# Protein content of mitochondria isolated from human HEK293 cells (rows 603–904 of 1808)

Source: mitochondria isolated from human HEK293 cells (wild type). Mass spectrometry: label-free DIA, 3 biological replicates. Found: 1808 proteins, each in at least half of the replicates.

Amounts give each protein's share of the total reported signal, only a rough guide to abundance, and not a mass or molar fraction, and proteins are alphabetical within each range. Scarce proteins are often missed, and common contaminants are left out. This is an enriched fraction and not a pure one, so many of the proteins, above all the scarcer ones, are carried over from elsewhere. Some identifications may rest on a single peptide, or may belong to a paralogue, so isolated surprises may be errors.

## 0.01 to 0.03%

| symbol | name | annotated in |
| --- | --- | --- |
| ABCB10 | ATP-binding cassette sub-family B member 10, mitochondrial | mitochondrion |
| ABHD11 | sn-1-specific diacylglycerol lipase ABHD11 | mitochondrion |
| ACADVL | Very long-chain specific acyl-CoA dehydrogenase, mitochondrial | mitochondrion |
| ACP6 | Lysophosphatidic acid phosphatase type 6 | mitochondrion |
| ACSF2 | Medium-chain acyl-CoA ligase ACSF2, mitochondrial | mitochondrion |
| ACSL4 | Long-chain-fatty-acid--CoA ligase 4 | mitochondrion and peroxisome |
| ACTN4 | Alpha-actinin-4 | nucleus and cytoplasm |
| ADD3 | Gamma-adducin | cytoplasm and cytoskeleton |
| ANXA2 | Annexin A2 | secreted and extracellular space |
| APP | Amyloid-beta precursor protein | cell membrane and membrane |
| ARMCX2 | Armadillo repeat-containing X-linked protein 2 | mitochondrion |
| ARPC5 | Actin-related protein 2/3 complex subunit 5 | cytoplasm and cytoskeleton |
| ATP5MF-PTCD1 | ATP5MF-PTCD1 readthrough |  |
| ATP5MK | ATP synthase F(0) complex subunit k, mitochondrial | mitochondrion |
| ATP6AP1 | V-type proton ATPase subunit S1 | endoplasmic reticulum and cytoplasmic vesicle |
| ATP6V1B2 | V-type proton ATPase subunit B, brain isoform | apical cell membrane and melanosome |
| AUP1 | Lipid droplet-regulating VLDL assembly factor AUP1 | endoplasmic reticulum and lipid droplet |
| AURKAIP1 | Small ribosomal subunit protein mS38 | mitochondrion and nucleus |
| BCAP31 | B-cell receptor-associated protein 31 | endoplasmic reticulum |
| BCKDK | Branched-chain alpha-ketoacid dehydrogenase kinase | mitochondrion |
| BOLA1 | BolA-like protein 1 | mitochondrion |
| BORCS7 | BLOC-1-related complex subunit 7 | lysosome |
| C1orf21 | Uncharacterized protein C1orf21 |  |
| CALD1 | Caldesmon | cytoplasm and cytoskeleton |
| CALM1/CALM2/CALM3 | Calmodulin-1 | cytoplasm and cytoskeleton |
| CARS2 | Probable cysteine--tRNA ligase, mitochondrial | mitochondrion |
| CASK | Peripheral plasma membrane protein CASK | nucleus and cytoplasm |
| CCDC51 | Mitochondrial potassium channel | mitochondrion |
| CCT4 | T-complex protein 1 subunit delta | cytoplasm and melanosome |
| CCT5 | T-complex protein 1 subunit epsilon | cytoplasm and cytoskeleton |
| CCT6A | T-complex protein 1 subunit zeta | cytoplasm |
| CD99 | CD99 antigen | membrane |
| CDK5RAP1 | Mitochondrial tRNA methylthiotransferase CDK5RAP1 | mitochondrion |
| CHCHD7 | Coiled-coil-helix-coiled-coil-helix domain-containing protein 7 | mitochondrion |
| CISD3 | CDGSH iron-sulfur domain-containing protein 3, mitochondrial | mitochondrion |
| CLPB | Mitochondrial disaggregase | mitochondrion |
| CLTC | Clathrin heavy chain 1 | cytoplasmic vesicle membrane and membrane |
| CMC4 | Cx9C motif-containing protein 4 | mitochondrion |
| CMTM7 | CKLF-like MARVEL transmembrane domain-containing protein 7 | membrane |
| CMTM8 | CKLF-like MARVEL transmembrane domain-containing protein 8 | membrane and cytoplasm |
| CNPY2 | Protein canopy homolog 2 | endoplasmic reticulum |
| COA7 | Cytochrome c oxidase assembly factor 7 | mitochondrion |
| COQ7 | NADPH-dependent 3-demethoxyubiquinone 3-hydroxylase, mitochondrial | mitochondrion and nucleus |
| COX17 | Cytochrome c oxidase copper chaperone | mitochondrion and cytoplasm |
| COX19 | Cytochrome c oxidase assembly protein COX19 | cytoplasm and cytosol |
| COX7A2L | Cytochrome c oxidase subunit 7A2-like, mitochondrial | mitochondrion |
| CPT2 | Carnitine O-palmitoyltransferase 2, mitochondrial | mitochondrion |
| CPVL | Probable serine carboxypeptidase CPVL |  |
| CTNNB1 | Catenin beta-1 | cytoplasm and nucleus |
| CYB5B | Cytochrome b5 type B | mitochondrion |
| CYB5R3 | NADH-cytochrome b5 reductase 3 | endoplasmic reticulum and mitochondrion |
| CYC1 | Cytochrome c1, heme protein, mitochondrial | mitochondrion |
| DBT | Lipoamide acyltransferase component of branched-chain alpha-keto acid dehydrogenase complex, mitochondrial | mitochondrion |
| DCTN2 | Dynactin subunit 2 | cytoplasm and cytoskeleton |
| DCXR | L-xylulose reductase | membrane |
| DDRGK1 | DDRGK domain-containing protein 1 | endoplasmic reticulum |
| DGLUCY | D-glutamate cyclase, mitochondrial | mitochondrion |
| DHCR7 | 7-dehydrocholesterol reductase | endoplasmic reticulum |
| DHTKD1 | 2-oxoadipate dehydrogenase complex component E1 | mitochondrion |
| DPYSL2 | Dihydropyrimidinase-related protein 2 | cytoplasm and cytosol |
| DSG2 | Desmoglein-2 | cell membrane and cell junction |
| DSP | Desmoplakin | cell junction and desmosome |
| DTNA | Dystrobrevin alpha |  |
| DYNC1I2 | Cytoplasmic dynein 1 intermediate chain 2 | cytoplasm and cytoskeleton |
| EEF1E1 | Eukaryotic translation elongation factor 1 epsilon-1 | cytoplasm and cytosol |
| EIF4A3 | Eukaryotic initiation factor 4A-III | nucleus and cytoplasm |
| EMC4 | ER membrane protein complex subunit 4 | endoplasmic reticulum |
| EPB41L3 | Band 4.1-like protein 3 | cytoplasm and cytoskeleton |
| EPDR1 | Mammalian ependymin-related protein 1 | lysosome and secreted |
| ERLIN2 | Erlin-2 | endoplasmic reticulum |
| ERP29 | Endoplasmic reticulum resident protein 29 | endoplasmic reticulum and melanosome |
| ERP44 | Endoplasmic reticulum resident protein 44 | endoplasmic reticulum |
| ESYT1 | Extended synaptotagmin-1 | endoplasmic reticulum and cell membrane |
| EXD2 | Exonuclease 3'-5' domain-containing protein 2 | mitochondrion and nucleus |
| FAM185A | Protein FAM185A |  |
| FAM241B | Protein FAM241B | membrane |
| FAM3C | Protein FAM3C | secreted and cytoplasmic vesicle |
| FASN | Fatty acid synthase | cytoplasm and melanosome |
| FAT3 | Protocadherin Fat 3 | membrane |
| FAU | Ubiquitin-like FUBI-ribosomal protein eS30 fusion protein | cytoplasm and nucleus |
| FBL | rRNA 2'-O-methyltransferase fibrillarin | nucleus and nucleolus |
| FKBP10 | Peptidyl-prolyl cis-trans isomerase FKBP10 | endoplasmic reticulum |
| FKBP2 | Peptidyl-prolyl cis-trans isomerase FKBP2 | endoplasmic reticulum |
| FKBP8 | Peptidyl-prolyl cis-trans isomerase FKBP8 | mitochondrion |
| FLNB | Filamin-B | cytoplasm and cell cortex |
| GFM1 | Elongation factor G, mitochondrial | mitochondrion |
| GGH | Gamma-glutamyl hydrolase | secreted and extracellular space |
| GLO1 | Lactoylglutathione lyase |  |
| GLS | Glutaminase kidney isoform, mitochondrial | mitochondrion and cytoplasm |
| GNAS | Guanine nucleotide-binding protein G(s) subunit alpha isoforms short | cell membrane |
| GNB1 | Guanine nucleotide-binding protein G(I)/G(S)/G(T) subunit beta-1 |  |
| GNB2 | Guanine nucleotide-binding protein G(I)/G(S)/G(T) subunit beta-2 | cytoplasm and perinuclear region |
| GNG10 | Guanine nucleotide-binding protein G(I)/G(S)/G(O) subunit gamma-10 | cell membrane |
| GOLGB1 | Golgin subfamily B member 1 | Golgi |
| GPC4 | Glypican-4 | cell membrane and secreted |
| GPT2 | Alanine aminotransferase 2 |  |
| GRAMD1A | Protein Aster-A | endoplasmic reticulum and cell membrane |
| GTPBP10 | GTP-binding protein 10 | nucleus and nucleolus |
| GTPBP3 | 5-taurinomethyluridine-[tRNA] synthase subunit GTPB3, mitochondrial | mitochondrion and cytoplasm |
| H2AC7 | Histone H2A type 1-D | nucleus and chromosome |
| H2AZ1/H2AZ2 | Histone H2A.Z | nucleus and chromosome |
| HEXB | Beta-hexosaminidase subunit beta | lysosome and cytoplasmic vesicle |
| HINT1 | Adenosine 5'-monophosphoramidase HINT1 | cytoplasm and nucleus |
| HLA-A | HLA class I histocompatibility antigen, A alpha chain | cell membrane and endoplasmic reticulum |
| HMGB1P1/HMGB1 | High mobility group protein B1-like 1 | nucleus and chromosome |
| HNRNPA2B1 | Heterogeneous nuclear ribonucleoproteins A2/B1 | nucleus and nucleoplasm |
| HNRNPH1 | Heterogeneous nuclear ribonucleoprotein H |  |
| HNRNPK | Heterogeneous nuclear ribonucleoprotein K | cytoplasm and nucleus |
| HSCB | Iron-sulfur cluster co-chaperone protein HscB | cytoplasm and mitochondrion |
| IGF1R | Insulin-like growth factor 1 receptor | cell membrane |
| IMPDH2 | Inosine-5'-monophosphate dehydrogenase 2 | cytoplasm and nucleus |
| INA | Alpha-internexin |  |
| ITGA6 | Integrin alpha-6 | cell membrane |
| ITGB1 | Integrin beta-1 | cell membrane and cell projection |
| ITPR3 | Inositol 1,4,5-trisphosphate-gated calcium channel ITPR3 | endoplasmic reticulum and cytoplasmic vesicle |
| JUP | Junction plakoglobin | cell junction and adherens junction |
| KHSRP | Far upstream element-binding protein 2 | nucleus and cytoplasm |
| KIAA2013 | Uncharacterized protein KIAA2013 | membrane |
| KIF5B | Kinesin-1 heavy chain | cytoplasm and cytoskeleton |
| KPNA2 | Importin subunit alpha-1 | cytoplasm and nucleus |
| KTN1 | Kinectin | endoplasmic reticulum |
| L2HGDH | L-2-hydroxyglutarate dehydrogenase, mitochondrial | mitochondrion |
| LAMTOR4 | Ragulator complex protein LAMTOR4 | lysosome |
| LARS1 | Leucine--tRNA ligase, cytoplasmic | cytoplasm |
| LCP1 | Plastin-2 | cytoplasm and cytoskeleton |
| LEMD2 | LEM domain-containing protein 2 | nucleus and cytoplasm |
| LIMA1 | LIM domain and actin-binding protein 1 | cytoplasm and cell junction |
| LMAN1 | Protein ERGIC-53 | endoplasmic reticulum and Golgi |
| LRPAP1 | Alpha-2-macroglobulin receptor-associated protein | rough endoplasmic reticulum lumen and endoplasmic reticulum |
| MAN2B1 | Lysosomal alpha-mannosidase | lysosome |
| MANF | Mesencephalic astrocyte-derived neurotrophic factor | secreted and endoplasmic reticulum |
| MAP4K4/MINK1 | Mitogen-activated protein kinase kinase kinase kinase 4 | cytoplasm |
| MARCHF5 | E3 ubiquitin-protein ligase MARCHF5 | mitochondrion and endoplasmic reticulum |
| MCAT | Malonyl-CoA-acyl carrier protein transacylase, mitochondrial | mitochondrion |
| METTL15 | 12S rRNA N(4)-cytidine methyltransferase METTL15 | mitochondrion |
| MFF | Mitochondrial fission factor |  |
| MIA3 | Transport and Golgi organization protein 1 homolog | endoplasmic reticulum |
| MICU2 | Calcium uptake protein 2, mitochondrial | mitochondrion |
| MMGT1 | ER membrane protein complex subunit 5 | endoplasmic reticulum and Golgi |
| MMUT | Methylmalonyl-CoA mutase, mitochondrial | mitochondrion and cytoplasm |
| MRPL10 | Large ribosomal subunit protein uL10m | mitochondrion |
| MRPL20 | Large ribosomal subunit protein bL20m | mitochondrion |
| MRPL3 | Large ribosomal subunit protein uL3m | mitochondrion |
| MRPL35 | Large ribosomal subunit protein bL35m | mitochondrion |
| MRPL44 | Large ribosomal subunit protein mL44 | mitochondrion |
| MRPL57 | Large ribosomal subunit protein mL63 | mitochondrion |
| MRPS18C | Small ribosomal subunit protein bS18m | mitochondrion |
| MRPS35 | Small ribosomal subunit protein mS35 | mitochondrion |
| MSN | Moesin | cell membrane and cytoplasm |
| MT-ATP8 | ATP synthase F(0) complex subunit 8 | mitochondrion |
| MT-CO2 | Cytochrome c oxidase subunit 2 | mitochondrion |
| MTDH | Protein LYRIC | endoplasmic reticulum and nucleus |
| MTFR1L | Mitochondrial fission regulator 1-like | mitochondrion |
| MTIF2 | Translation initiation factor IF-2, mitochondrial | mitochondrion |
| MYO1C | Unconventional myosin-Ic | cytoplasm and nucleus |
| MYO1D | Unconventional myosin-Id | cytoplasm and perikaryon |
| NACA | Nascent polypeptide-associated complex subunit alpha, muscle-specific form | cytoplasm and nucleus |
| NADK2 | NAD kinase 2, mitochondrial | mitochondrion |
| NCL | Nucleolin | nucleus and nucleolus |
| NDUFA3 | NADH dehydrogenase [ubiquinone] 1 alpha subcomplex subunit 3 | mitochondrion |
| NDUFA4 | Cytochrome c oxidase subunit NDUFA4 | mitochondrion |
| NDUFAF8 | NADH dehydrogenase [ubiquinone] 1 alpha subcomplex assembly factor 8 | mitochondrion |
| NDUFB3 | NADH dehydrogenase [ubiquinone] 1 beta subcomplex subunit 3 | mitochondrion |
| NDUFS2 | NADH dehydrogenase [ubiquinone] iron-sulfur protein 2, mitochondrial | mitochondrion |
| NDUFS4 | NADH dehydrogenase [ubiquinone] iron-sulfur protein 4, mitochondrial | mitochondrion |
| NDUFS7 | NADH dehydrogenase [ubiquinone] iron-sulfur protein 7, mitochondrial | mitochondrion |
| NDUFV2 | NADH dehydrogenase [ubiquinone] flavoprotein 2, mitochondrial | mitochondrion |
| NHERF2 | Na(+)/H(+) exchange regulatory cofactor NHE-RF2 | endomembrane system and nucleus |
| NLRX1 | NLR family member X1 | mitochondrion |
| NONO | Non-POU domain-containing octamer-binding protein | nucleus and nucleolus |
| NPTN | Neuroplastin | cell membrane and postsynaptic density |
| NSF | Vesicle-fusing ATPase | cytoplasm |
| NSUN4 | 5-cytosine rRNA methyltransferase NSUN4 | mitochondrion |
| NUDT8 | Mitochondrial coenzyme A diphosphatase NUDT8 | mitochondrion |
| NUDT9 | ADP-ribose pyrophosphatase, mitochondrial | mitochondrion |
| NUP133 | Nuclear pore complex protein Nup133 | nucleus and nuclear pore complex |
| NUP58 | Nucleoporin p58/p45 | nucleus and nuclear pore complex |
| P4HA1 | Prolyl 4-hydroxylase subunit alpha-1 | endoplasmic reticulum |
| PABPC1 | Polyadenylate-binding protein 1 | cytoplasm and stress granule |
| PABPC4 | Polyadenylate-binding protein |  |
| PACSIN3 | Protein kinase C and casein kinase substrate in neurons protein 3 | cytoplasm and cell membrane |
| PAICS | Bifunctional phosphoribosylaminoimidazole carboxylase/phosphoribosylaminoimidazole succinocarboxamide synthetase |  |
| PALM2AKAP2 | PALM2-AKAP2 fusion protein | apical cell membrane |
| PALS2 | Protein PALS2 | membrane |
| PARP1 | Poly [ADP-ribose] polymerase 1 | chromosome and nucleus |
| PCCA | Propionyl-CoA carboxylase alpha chain, mitochondrial | mitochondrion |
| PCMT1 | Protein-L-isoaspartate(D-aspartate) O-methyltransferase | cytoplasm and cytosol |
| PDCD10 | Programmed cell death protein 10 | cytoplasm and Golgi |
| PDCD5 | Programmed cell death protein 5 |  |
| PDE12 | 2',5'-phosphodiesterase 12 | mitochondrion |
| PDK3 | [Pyruvate dehydrogenase (acetyl-transferring)] kinase isozyme 3, mitochondrial | mitochondrion |
| PGAM1 | Phosphoglycerate mutase 1 |  |
| PGD | 6-phosphogluconate dehydrogenase, decarboxylating | cytoplasm |
| PGK1 | Phosphoglycerate kinase 1 | cytoplasm and cytosol |
| PIP4K2A | Phosphatidylinositol 5-phosphate 4-kinase type-2 alpha | cell membrane and nucleus |
| PLD3 | 5'-3' exonuclease PLD3 | endoplasmic reticulum and lysosome |
| PLGRKT | Plasminogen receptor (KT) | cell membrane |
| PLPP6 | Polyisoprenoid diphosphate/phosphate phosphohydrolase PLPP6 | endoplasmic reticulum and nucleus |
| POLDIP2 | Polymerase delta-interacting protein 2 | mitochondrion and nucleus |
| PPA1 | Inorganic pyrophosphatase | cytoplasm |
| PPIB | Peptidyl-prolyl cis-trans isomerase B | virion and endoplasmic reticulum |
| PPT1 | Palmitoyl-protein thioesterase 1 | lysosome and secreted |
| PSMD11 | 26S proteasome non-ATPase regulatory subunit 11 | nucleus and cytoplasm |
| PTBP1 | Polypyrimidine tract-binding protein 1 | nucleus |
| PTGFRN | Prostaglandin F2 receptor negative regulator | endoplasmic reticulum and Golgi |
| PTGR3 | Prostaglandin reductase 3 | peroxisome |
| PTMA | Prothymosin alpha | nucleus |
| PTPN1 | Tyrosine-protein phosphatase non-receptor type 1 | endoplasmic reticulum |
| QSOX2 | Sulfhydryl oxidase 2 | membrane and secreted |
| RAB21 | Ras-related protein Rab-21 | endoplasmic reticulum and Golgi |
| RAB7A | Ras-related protein Rab-7a | cytoplasmic vesicle and phagosome membrane |
| RAE1 | mRNA export factor RAE1 | cytoplasm and nucleus |
| RANBP2 | E3 SUMO-protein ligase RanBP2 | nucleus and nuclear pore complex |
| RAP1B | Ras-related protein Rap-1b | cell membrane and cytoplasm |
| RDX | Radixin | cell membrane and cytoplasm |
| RHOA | Transforming protein RhoA | cell membrane and cytoplasm |
| RHOT2 | Mitochondrial Rho GTPase 2 | mitochondrion |
| RIDA | 2-iminobutanoate/2-iminopropanoate deaminase | cytoplasm and nucleus |
| RMDN1 | Regulator of microtubule dynamics protein 1 | cytoplasm and cytoskeleton |
| RMDN3 | Regulator of microtubule dynamics protein 3 | mitochondrion and cytoplasm |
| RPL27 | Large ribosomal subunit protein eL27 | cytoplasm and cytosol |
| RPL37A | Large ribosomal subunit protein eL43 | cytoplasm |
| RPL39/RPL39P5 | Large ribosomal subunit protein eL39 | cytoplasm |
| RPL9 | Large ribosomal subunit protein uL6 | cytoplasm |
| RPLP1 | Large ribosomal subunit protein P1 |  |
| RPN2 | Dolichyl-diphosphooligosaccharide--protein glycosyltransferase subunit 2 | endoplasmic reticulum |
| RPS12 | Small ribosomal subunit protein eS12 | cytoplasm and nucleus |
| RPS17 | Small ribosomal subunit protein eS17 | cytoplasm and nucleus |
| RPS2 | Small ribosomal subunit protein uS5 | cytoplasm and nucleus |
| RPS26 | Small ribosomal subunit protein eS26 | cytoplasm and cytosol |
| RPS5 | Small ribosomal subunit protein uS7 | cytoplasm and nucleus |
| RPS9 | Small ribosomal subunit protein uS4 | cytoplasm and nucleus |
| RRBP1 | Ribosome-binding protein 1 | endoplasmic reticulum |
| RUVBL2 | RuvB-like 2 | nucleus and nucleoplasm |
| SACM1L | Phosphatidylinositol-3-phosphatase SAC1 | endoplasmic reticulum and Golgi |
| SAMM50 | Sorting and assembly machinery component 50 homolog | mitochondrion and cytoplasm |
| SCRIB | Protein scribble homolog | cell membrane and cell junction |
| SDHAF2 | Succinate dehydrogenase assembly factor 2, mitochondrial | mitochondrion |
| SDHAF3 | Succinate dehydrogenase assembly factor 3, mitochondrial | mitochondrion |
| SETSIP/SET | Protein SETSIP | cytoplasm and nucleus |
| SFXN4 | Sideroflexin-4 | mitochondrion |
| SH3GL1 | Endophilin-A2 | cytoplasm and early endosome membrane |
| SIRT5 | NAD-dependent protein deacylase sirtuin-5, mitochondrial | mitochondrion and cytoplasm |
| SLC25A24 | Mitochondrial adenyl nucleotide antiporter SLC25A24 | mitochondrion |
| SLC35A4 | SLC35A4 upstream open reading frame protein | mitochondrion |
| SLC39A10 | Zinc transporter ZIP10 | cell membrane and apical cell membrane |
| SLC7A1 | High affinity cationic amino acid transporter 1 | cell membrane |
| SMIM20 | Small integral membrane protein 20 | mitochondrion and secreted |
| SNAP23 | Synaptosomal-associated protein 23 | cell membrane and synapse |
| SNRPB/SNRPN | Small nuclear ribonucleoprotein-associated proteins B and B' | cytoplasm and cytosol |
| SNTB2 | Beta-2-syntrophin | membrane and cytoplasmic vesicle |
| SNX3 | Sorting nexin-3 | early endosome and cytoplasmic vesicle |
| SNX5 | Sorting nexin-5 | endosome and early endosome |
| SOD1 | Superoxide dismutase [Cu-Zn] | cytoplasm and nucleus |
| SRSF7 | Serine/arginine-rich splicing factor 7 | nucleus and cytoplasm |
| SSR2 | Translocon-associated protein subunit beta | endoplasmic reticulum |
| SSR4 | Translocon-associated protein subunit delta | endoplasmic reticulum |
| STUB1 | E3 ubiquitin-protein ligase CHIP | cytoplasm and nucleus |
| STX17 | Syntaxin-17 | endoplasmic reticulum and smooth endoplasmic reticulum membrane |
| STX7 | Syntaxin-7 | early endosome membrane |
| STXBP3 | Syntaxin-binding protein 3 | cytoplasm and cytosol |
| SUMF2 | Inactive C-alpha-formylglycine-generating enzyme 2 |  |
| SUMO1 | Small ubiquitin-related modifier 1 | nucleus and cytoplasm |
| SUPV3L1 | ATP-dependent RNA helicase SUPV3L1, mitochondrial | nucleus and mitochondrion |
| SYNCRIP | Heterogeneous nuclear ribonucleoprotein Q | cytoplasm and microsome |
| TAGLN2 | Transgelin-2 |  |
| TAMM41 | Phosphatidate cytidylyltransferase, mitochondrial | mitochondrion |
| TBRG4 | FAST kinase domain-containing protein 4 | mitochondrion |
| TECR | Very-long-chain enoyl-CoA reductase | endoplasmic reticulum |
| TIMM29 | Mitochondrial import inner membrane translocase subunit Tim29 | mitochondrion |
| TLN1 | Talin-1 | cell projection and ruffle membrane |
| TMEM263 | Transmembrane protein 263 | membrane |
| TMOD3 | Tropomodulin-3 | cytoplasm and cytoskeleton |
| TMPO | Lamina-associated polypeptide 2, isoform alpha | nucleus and chromosome |
| TOMM40 | Mitochondrial import receptor subunit TOM40 homolog | mitochondrion |
| TOMM7 | Mitochondrial import receptor subunit TOM7 homolog | mitochondrion |
| TPD52L2 | Tumor protein D54 |  |
| TPM4 | Tropomyosin alpha-4 chain | cytoplasm and cytoskeleton |
| TRIAP1 | TP53-regulated inhibitor of apoptosis 1 | mitochondrion |
| TRMT10C | tRNA methyltransferase 10 homolog C | mitochondrion |
| TST | Thiosulfate sulfurtransferase | mitochondrion |
| TTC19 | Tetratricopeptide repeat protein 19, mitochondrial | mitochondrion |
| TUBB4A | Tubulin beta-4A chain | cytoplasm and cytoskeleton |
| TXNDC12 | Thioredoxin domain-containing protein 12 | endoplasmic reticulum |
| TXNRD2 | Thioredoxin reductase 2, mitochondrial | mitochondrion |
| UBE2V2 | Ubiquitin-conjugating enzyme E2 variant 2 |  |
| UBQLN4/UBQLN1 | Ubiquilin-4 | nucleus and cytoplasm |
| UQCRQ | Cytochrome b-c1 complex subunit 8 | mitochondrion |
| UTRN | Utrophin | postsynaptic cell membrane and cytoplasm |
| VAMP8 | Vesicle-associated membrane protein 8 | lysosome and early endosome membrane |
| VAT1 | Synaptic vesicle membrane protein VAT-1 homolog | cytoplasm and mitochondrion |
| VCP | Transitional endoplasmic reticulum ATPase | cytoplasm and cytosol |
| VPS4A | Vacuolar protein sorting-associated protein 4A | late endosome membrane and midbody |
| VWA8 | von Willebrand factor A domain-containing protein 8 | mitochondrion and peroxisome |
| XRCC6 | X-ray repair cross-complementing protein 6 | nucleus and chromosome |
| YBEY | Endoribonuclease YbeY | nucleus |
| YBX3/YBX1 | Y-box-binding protein 3 | cytoplasm and nucleus |
| YME1L1 | ATP-dependent zinc metalloprotease YME1L1 | mitochondrion |
| YWHAE | 14-3-3 protein epsilon | nucleus and cytoplasm |
| YWHAG | 14-3-3 protein gamma | cytoplasm and cytosol |
| YWHAH | 14-3-3 protein eta |  |
| ZFPL1 | Zinc finger protein-like 1 | Golgi |